Title: Proteome of cultured human granulosa cells (solvent control) (rows 1–209 of 2722)

Granulosa cells, which surround the oocyte in the ovarian follicle and make sex steroids, were collected from patients undergoing assisted reproduction and grown in culture. These cells received only the ethanol solvent used as the control in a cannabidiol experiment and were analysed as whole-cell lysates.

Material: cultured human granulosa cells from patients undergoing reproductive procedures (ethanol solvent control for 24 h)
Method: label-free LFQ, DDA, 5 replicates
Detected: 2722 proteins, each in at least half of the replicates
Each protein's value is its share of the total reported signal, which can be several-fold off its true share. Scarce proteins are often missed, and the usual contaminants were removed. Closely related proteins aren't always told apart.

gene_name,accession,protein,share (%)
ACTG1,P63261,"Actin, cytoplasmic 2",3.9
VIM,P08670,Vimentin,2.9
GAPDH,P04406,Glyceraldehyde-3-phosphate dehydrogenase,1.6
P4HB,P07237,Protein disulfide-isomerase,1.2
ENO1,P06733,Alpha-enolase,1.1
MYH9,P35579,Myosin-9,1.1
PKM,P14618,Pyruvate kinase PKM,1.1
EEF1A1/EEF1A1P5,P68104,Elongation factor 1-alpha 1,1.1
HSPD1,P10809,"60 kDa heat shock protein, mitochondrial",1
FLNB,O75369,Filamin-B,1
ALDOA,P04075,Fructose-bisphosphate aldolase A,0.88
HSPA5,P11021,Endoplasmic reticulum chaperone BiP,0.86
HSD3B2/HSD3B1,P26439,3 beta-hydroxysteroid dehydrogenase/Delta 5-->4-isomerase type 2,0.82
TPI1,P60174,Triosephosphate isomerase,0.81
HSP90AB1,P08238,Heat shock protein HSP 90-beta,0.78
HSP90B1,P14625,Endoplasmin,0.78
FLNA,P21333,Filamin-A,0.76
CYP11A1,P05108,"Cholesterol side-chain cleavage enzyme, mitochondrial",0.75
PDIA3,P30101,Protein disulfide-isomerase A3,0.73
HSPA8,P11142,Heat shock cognate 71 kDa protein,0.73
LDHA,P00338,L-lactate dehydrogenase A chain,0.72
PGK1,P00558,Phosphoglycerate kinase 1,0.71
ANXA2/ANXA2P2,P07355,Annexin A2,0.71
TUBA1B,P68363,Tubulin alpha-1B chain,0.62
TUBB4B,P68371,Tubulin beta-4B chain,0.58
ATP5F1B,P06576,"ATP synthase F(1) complex subunit beta, mitochondrial",0.54
DHCR24,Q15392,Delta(24)-sterol reductase,0.52
CALR,P27797,Calreticulin,0.52
EEF2,P13639,Elongation factor 2,0.5
RDX,P35241,Radixin,0.5
PRDX1,Q06830,Peroxiredoxin-1,0.49
LMNA,P02545,Prelamin-A/C,0.48
PLEC,Q15149,Plectin,0.47
ATP5F1A,P25705,"ATP synthase F(1) complex subunit alpha, mitochondrial",0.47
FASN,P49327,Fatty acid synthase,0.45
H4C1,P62805,Histone H4,0.44
FDXR,P22570,"NADPH:adrenodoxin oxidoreductase, mitochondrial",0.42
ANXA6,P08133,Annexin A6,0.41
HSPA9,P38646,"Stress-70 protein, mitochondrial",0.41
EPHX1,P07099,Epoxide hydrolase 1,0.4
MDH2,P40926,"Malate dehydrogenase, mitochondrial",0.4
PSAP,P07602,Prosaposin,0.39
YWHAE,P62258,14-3-3 protein epsilon,0.39
CLTC,Q00610,Clathrin heavy chain 1,0.38
FSCN1,Q16658,Fascin,0.38
VCP,P55072,Transitional endoplasmic reticulum ATPase,0.37
RPS27A/UBA52/UBB/…,P62979,Ubiquitin-ribosomal protein eS31 fusion protein,0.36
PPIA,P62937,Peptidyl-prolyl cis-trans isomerase A,0.35
GSTA1,P08263,Glutathione S-transferase A1,0.33
ACTC1/ACTA1,P68032,"Actin, alpha cardiac muscle 1",0.32
CKAP4,Q07065,Cytoskeleton-associated protein 4,0.32
HNRNPA2B1,P22626,Heterogeneous nuclear ribonucleoproteins A2/B1,0.32
CFL1,P23528,Cofilin-1,0.32
TAGLN2,P37802,Transgelin-2,0.31
H2BC13/H2BC14/H2BC15/…,Q99880,Histone H2B type 1-L,0.3
LDHB,P07195,L-lactate dehydrogenase B chain,0.3
DPYSL3,Q14195,Dihydropyrimidinase-related protein 3,0.29
ACTN4,O43707,Alpha-actinin-4,0.29
ANXA5,P08758,Annexin A5,0.28
PPIB,P23284,Peptidyl-prolyl cis-trans isomerase B,0.27
TLN1,Q9Y490,Talin-1,0.27
RBP1,P09455,Retinol-binding protein 1,0.27
H3C1/H3-4/H3-5,P68431,Histone H3.1,0.26
H2AZ2/H2AZ1,Q71UI9,Histone H2A.V,0.26
GPI,P06744,Glucose-6-phosphate isomerase,0.26
VDAC1,P21796,Non-selective voltage-gated ion channel VDAC1,0.26
HSP90AA1,P07900,Heat shock protein HSP 90-alpha,0.26
HSPE1,P61604,"10 kDa heat shock protein, mitochondrial",0.25
CTSD,P07339,Cathepsin D,0.25
UBA1,P22314,Ubiquitin-like modifier-activating enzyme 1,0.25
HNRNPK,P61978,Heterogeneous nuclear ribonucleoprotein K,0.25
PGAM1,P18669,Phosphoglycerate mutase 1,0.25
TPM4,P67936,Tropomyosin alpha-4 chain,0.24
SERPINH1,P50454,Serpin H1,0.24
HNRNPU,Q00839,Heterogeneous nuclear ribonucleoprotein U,0.23
YWHAZ,P63104,14-3-3 protein zeta/delta,0.23
GANAB,Q14697,Neutral alpha-glucosidase AB,0.23
SPTAN1,Q13813,"Spectrin alpha chain, non-erythrocytic 1",0.22
H2AC20/H2AC18,Q16777,Histone H2A type 2-C,0.22
PDIA4,P13667,Protein disulfide-isomerase A4,0.21
LGALS1,P09382,Galectin-1,0.21
PFN1,P07737,Profilin-1,0.21
TUFM,P49411,"Elongation factor Tu, mitochondrial",0.2
TKT,P29401,Transketolase,0.2
ACADVL,P49748,"Very long-chain specific acyl-CoA dehydrogenase, mitochondrial",0.2
AKR1B1,P15121,Aldo-keto reductase family 1 member B1,0.2
PRDX3,P30048,"Thioredoxin-dependent peroxide reductase, mitochondrial",0.2
TXNDC5,Q8NBS9,Thioredoxin domain-containing protein 5,0.19
ACO2,Q99798,"Aconitate hydratase, mitochondrial",0.19
SLC25A6,P12236,ADP/ATP translocase 3,0.19
HNRNPC,P07910,Heterogeneous nuclear ribonucleoproteins C1/C2,0.19
PGRMC1,O00264,Membrane-associated progesterone receptor component 1,0.19
CALM3/CALM2/CALM1,P0DP25,Calmodulin-3,0.19
CYB5R3,P00387,NADH-cytochrome b5 reductase 3,0.19
NPM1,P06748,Nucleophosmin,0.19
UCHL1,P09936,Ubiquitin carboxyl-terminal hydrolase isozyme L1,0.18
SCARB1,Q8WTV0,Scavenger receptor class B member 1,0.18
CAP1,Q01518,Adenylyl cyclase-associated protein 1,0.18
SPTBN1,Q01082,"Spectrin beta chain, non-erythrocytic 1",0.18
LONP1,P36776,"Lon protease homolog, mitochondrial",0.18
HYOU1,Q9Y4L1,Hypoxia up-regulated protein 1,0.18
KTN1,Q86UP2,Kinectin,0.17
ALDH3A2,P51648,Aldehyde dehydrogenase family 3 member A2,0.17
HNRNPA1/HNRNPA1L2,P09651,Heterogeneous nuclear ribonucleoprotein A1,0.17
VCL,P18206,Vinculin,0.17
NME1,P15531,Nucleoside diphosphate kinase A,0.17
PRDX2,P32119,Peroxiredoxin-2,0.17
PDLIM5,Q96HC4,PDZ and LIM domain protein 5,0.17
GJA1,P17302,Gap junction alpha-1 protein,0.16
STIP1,P31948,Stress-induced-phosphoprotein 1,0.16
DYNC1H1,Q14204,Cytoplasmic dynein 1 heavy chain 1,0.16
CTSB,P07858,Cathepsin B,0.16
EZR,P15311,Ezrin,0.15
HADHA,P40939,"Trifunctional enzyme subunit alpha, mitochondrial",0.15
YWHAB,P31946,14-3-3 protein beta/alpha,0.15
ATP1A1,P05023,Sodium/potassium-transporting ATPase subunit alpha-1,0.15
TMSB4X,P62328,Thymosin beta-4,0.15
IDH1,O75874,Isocitrate dehydrogenase [NADP] cytoplasmic,0.15
ACLY,P53396,ATP-citrate synthase,0.15
CS,O75390,"Citrate synthase, mitochondrial",0.15
NCL,P19338,Nucleolin,0.15
PDIA6,Q15084,Protein disulfide-isomerase A6,0.14
TUBB,P07437,Tubulin beta chain,0.14
RACK1,P63244,Small ribosomal subunit protein RACK1,0.14
IQGAP1,P46940,Ras GTPase-activating-like protein IQGAP1,0.14
GOT2,P00505,"Aspartate aminotransferase, mitochondrial",0.14
CANX,P27824,Calnexin,0.14
HNRNPM,P52272,Heterogeneous nuclear ribonucleoprotein M,0.14
RPS8,P62241,Small ribosomal subunit protein eS8,0.14
MYL6,P60660,Myosin light polypeptide 6,0.14
CLIC1,O00299,Chloride intracellular channel protein 1,0.14
SND1,Q7KZF4,Staphylococcal nuclease domain-containing protein 1,0.13
PLIN3,O60664,Perilipin-3,0.13
H1-3,P16402,Histone H1.3,0.13
VDAC2,P45880,Non-selective voltage-gated ion channel VDAC2,0.13
ENAH,Q8N8S7,Protein enabled homolog,0.13
WDR1,O75083,WD repeat-containing protein 1,0.13
FDX1,P10109,"Adrenodoxin, mitochondrial",0.13
PARK7,Q99497,Parkinson disease protein 7,0.13
EIF4A1,P60842,Eukaryotic initiation factor 4A-I,0.13
RPL7A,P62424,Large ribosomal subunit protein eL8,0.13
GSTP1,P09211,Glutathione S-transferase P,0.13
RPL4,P36578,Large ribosomal subunit protein uL4,0.13
CYP19A1,P11511,Aromatase,0.13
RPN1,P04843,Dolichyl-diphosphooligosaccharide--protein glycosyltransferase subunit 1,0.13
RPL6,Q02878,Large ribosomal subunit protein eL6,0.12
PEBP1,P30086,Phosphatidylethanolamine-binding protein 1,0.12
RCN1,Q15293,Reticulocalbin-1,0.12
RPSA,P08865,Small ribosomal subunit protein uS2,0.12
RPLP2,P05387,Large ribosomal subunit protein P2,0.12
S100A6,P06703,Protein S100-A6,0.12
MDH1,P40925,"Malate dehydrogenase, cytoplasmic",0.12
RPL3,P39023,Large ribosomal subunit protein uL3,0.12
CCT5,P48643,T-complex protein 1 subunit epsilon,0.12
PRDX4,Q13162,Peroxiredoxin-4,0.12
HNRNPA3,P51991,Heterogeneous nuclear ribonucleoprotein A3,0.12
ITGB1,P05556,Integrin beta-1,0.12
LRPPRC,P42704,"Leucine-rich PPR motif-containing protein, mitochondrial",0.12
SFPQ,P23246,"Splicing factor, proline- and glutamine-rich",0.12
DECR1,Q16698,"2,4-dienoyl-CoA reductase [(3E)-enoyl-CoA-producing], mitochondrial",0.12
RPS3A,P61247,Small ribosomal subunit protein eS1,0.12
PGD,P52209,"6-phosphogluconate dehydrogenase, decarboxylating",0.12
PLOD2,O00469,"Procollagen-lysine,2-oxoglutarate 5-dioxygenase 2",0.12
SLC25A3,Q00325,Solute carrier family 25 member 3,0.12
PCBP1,Q15365,Poly(rC)-binding protein 1,0.11
EEF1D,P29692,Elongation factor 1-delta,0.11
RRBP1,Q9P2E9,Ribosome-binding protein 1,0.11
EEF1G,P26641,Elongation factor 1-gamma,0.11
HSPA4,P34932,Heat shock 70 kDa protein 4,0.11
HSD17B4,P51659,Peroxisomal multifunctional enzyme type 2,0.11
PRDX6,P30041,Peroxiredoxin-6,0.11
ILF3,Q12906,Interleukin enhancer-binding factor 3,0.11
MIF,P14174,Macrophage migration inhibitory factor,0.11
EPRS1,P07814,Bifunctional glutamate/proline--tRNA ligase,0.11
TCP1,P17987,T-complex protein 1 subunit alpha,0.11
YWHAQ,P27348,14-3-3 protein theta,0.11
PRKCSH,P14314,Glucosidase 2 subunit beta,0.11
HSPA1B/HSPA1A,P0DMV9,Heat shock 70 kDa protein 1B,0.11
CCT2,P78371,T-complex protein 1 subunit beta,0.1
NONO,Q15233,Non-POU domain-containing octamer-binding protein,0.1
ERMP1,Q7Z2K6,Endoplasmic reticulum metallopeptidase 1,0.1
HK1,P19367,Hexokinase-1,0.1
YWHAG,P61981,14-3-3 protein gamma,0.1
CCT8,P50990,T-complex protein 1 subunit theta,0.1
PGM1,P36871,Phosphoglucomutase-1,0.1
PHB1,P35232,Prohibitin 1,0.1
TXN,P10599,Thioredoxin,0.1
BASP1,P80723,Brain acid soluble protein 1,0.1
HNRNPD,Q14103,Heterogeneous nuclear ribonucleoprotein D0,0.1
ACAA2,P42765,"3-ketoacyl-CoA thiolase, mitochondrial",0.1
IMMT,Q16891,MICOS complex subunit MIC60,0.1
XRCC6,P12956,X-ray repair cross-complementing protein 6,0.1
UGP2,Q16851,UTP--glucose-1-phosphate uridylyltransferase,0.1
MSN,P26038,Moesin,0.1
HNRNPL,P14866,Heterogeneous nuclear ribonucleoprotein L,0.1
PRDX5,P30044,"Peroxiredoxin-5, mitochondrial",0.1
ME2,P23368,"NAD-dependent malic enzyme, mitochondrial",0.1
RPS4X,P62701,"Small ribosomal subunit protein eS4, X isoform",0.1
CCT3,P49368,T-complex protein 1 subunit gamma,0.1
PRKDC,P78527,DNA-dependent protein kinase catalytic subunit,0.098
GDI2,P50395,Rab GDP dissociation inhibitor beta,0.098
POR,P16435,NADPH--cytochrome P450 reductase,0.098
MVP,Q14764,Major vault protein,0.097
CALU,O43852,Calumenin,0.097
TXNRD1,Q16881,"Thioredoxin reductase 1, cytoplasmic",0.097
ATP2A2,P16615,Sarcoplasmic/endoplasmic reticulum calcium ATPase 2,0.097
RAN,P62826,GTP-binding nuclear protein Ran,0.096
RPL7,P18124,Large ribosomal subunit protein uL30,0.096
SOD2,P04179,"Superoxide dismutase [Mn], mitochondrial",0.096

Alongside cytoskeletal, glycolytic and chaperone proteins, the steroid-making enzymes CYP11A1 (cholesterol side-chain cleavage), HSD3B2/HSD3B1 and FDXR rank high. That matches the progesterone-producing, luteinized state typical of granulosa cells recovered during fertility treatment.